# Elk3, ETS domain-containing protein Elk-3 in Mus musculus

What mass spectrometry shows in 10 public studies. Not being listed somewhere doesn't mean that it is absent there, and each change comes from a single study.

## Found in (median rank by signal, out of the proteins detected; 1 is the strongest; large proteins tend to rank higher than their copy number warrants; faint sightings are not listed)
* lung  #4000 of 6600 (1 study)
* microglia  #4600 of 7000 (1 study)
* spinal cord stem cell cultures  #5000 of 7700 (1 study)
* B cells  #5200 of 7500 (1 study)
* spinal cord macrophages  #5800 of 8400 (1 study)
* glomeruli  #6400 of 9700 (1 study)

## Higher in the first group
* splenic follicular B cells from mice, sorted and activated in culture with anti-IgM and IL-4 for 24 h | Myc knockout vs control | 1.9x (n=3)

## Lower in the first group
* splenic CD23+ B cells from mice, purified and stimulated in vitro | TLR9 ligand added vs none, in wild-type B cells stimulated with anti-IgM and anti-CD40 | 1.8x (n=4)
* splenic CD23+ B cells from mice, purified and stimulated in vitro | TLR9 ligand added vs none, in Rock1 knockout B cells stimulated with anti-IgM and anti-CD40 | 2x (n=4)
* B cells purified from lymph nodes of adult C57BL/6 mice | anti-CD40 + IL-4 (40 h) vs naive | 20x (n=3)
* B cells purified from lymph nodes of adult C57BL/6 mice | anti-IgM (40 h) vs naive | 2.3x (n=3)
* B cells purified from lymph nodes of adult C57BL/6 mice | anti-IgM + anti-CD40 (40 h) vs naive | 3.6x (n=3)
* B cells purified from lymph nodes of adult C57BL/6 mice | anti-IgM + IL-4 (40 h) vs naive | 5.1x (n=3)

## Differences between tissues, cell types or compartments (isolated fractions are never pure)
* Mus musculus | pDC vs cDC2 | quantified only in cDC2 (n=4)

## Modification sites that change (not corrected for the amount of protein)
* S115 phosphorylation (P41971): mouse NIH3T3 cell clones stably expressing human Erk1 | day 3 vs day 1 after plating, wild-type Erk1 | 3.1x lower (n=3)
* S173 phosphorylation (P41971): quiescent primary lung fibroblasts from mice, grown to confluence in culture | 450 mOsm/l medium vs 350 mOsm/l control, both at 37 °C | 1.4x higher (n=2)